## PE O-20:1_18:2

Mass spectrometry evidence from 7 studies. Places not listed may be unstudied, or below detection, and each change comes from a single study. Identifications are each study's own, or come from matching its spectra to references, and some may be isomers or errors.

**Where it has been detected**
• blood plasma (Homo sapiens)	1 study
• heart (Mus musculus)	1 study
• adrenal gland (Mus musculus)	1 study
• brown adipose tissue (Mus musculus)	1 study
• small intestine (Mus musculus)	1 study
• adipose tissue (Mus musculus)	1 study
• liver (Mus musculus)	1 study
• blood plasma (Mus musculus)	1 study
• bone marrow myeloid cells (Mus musculus)	1 study

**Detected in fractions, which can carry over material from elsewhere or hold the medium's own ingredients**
• skeletal muscle, mitochondria (Mus musculus)	1 study